Title: Sus scrofa Serpin domain-containing protein (LOC106504545)

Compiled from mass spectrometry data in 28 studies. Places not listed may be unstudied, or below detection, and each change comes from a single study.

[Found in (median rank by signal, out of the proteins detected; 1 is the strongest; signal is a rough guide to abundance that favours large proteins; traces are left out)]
  ileal contents: #17 of 270 (1 study)
  distal colon: #63 of 3200 (1 study)
  cerebrospinal fluid: #31 of 740 (1 study)
  stomach pylorus: #66 of 3000 (1 study)
  lung upper lobe: #73 of 2900 (1 study)
  proximal colon: #92 of 3500 (1 study)
  cecum: #100 of 3500 (1 study)
  duodenum: #100 of 3500 (1 study)
  lung lower lobe: #100 of 3200 (1 study)
  breast: #88 of 2200 (1 study)
  lung: #140 of 4200 (2 studies, 69 to 210)
  blood serum: #46 of 320 (1 study)
  heart left ventricle: #180 of 2400 (2 studies, 130 to 240)
  ileum: #230 of 3300 (1 study)
  jejunum: #260 of 3500 (1 study)
  vocal fold: #180 of 1600 (1 study)
  pituitary gland: #360 of 6400 (1 study)
  lung: #340 of 2800 (2 studies, 150 to 540)
  small intestine submucosa: #240 of 1300 (1 study)
  stomach fundus: #330 of 2400 (1 study)
  anterior pituitary cells: #620 of 6400 (1 study)
  kidney: #460 of 3300 (1 study)
  jejunum (Sus scrofa domesticus with Porcine epidemic diarrhea virus): #360 of 1300 (1 study)
  endometrium: #840 of 5100 (1 study)
  fermented sausage (Sus scrofa with Lactococcus lactis): #520 of 1900 (1 study)
  skeletal muscle: #560 of 1900 (2 studies, 310 to 820)
  pancreas: #1100 of 6000 (1 study)
  artery: #670 of 2100 (1 study)
  jejunum: #540 of 1300 (1 study)
  liver: #1500 of 5600 (1 study)
  heart: #1000 of 2400 (1 study)
  heart: #920 of 1400 (1 study)
  caudate nucleus: #2900 of 5100 (1 study)

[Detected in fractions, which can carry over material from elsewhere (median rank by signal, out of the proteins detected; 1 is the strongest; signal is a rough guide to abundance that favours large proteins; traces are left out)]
  blood plasma, depleted of abundant proteins: #21 of 620 (2 studies, 16 to 26)
  blood serum, depleted of abundant proteins: #59 of 390 (1 study)
  breast, decellularized extracellular matrix: #300 of 1300 (1 study)
  kidney, cytosol: #390 of 1600 (1 study)

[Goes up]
  PEDV infection vs uninfected control, in jejunum of 7-day-old piglets: 1.6x (n=7)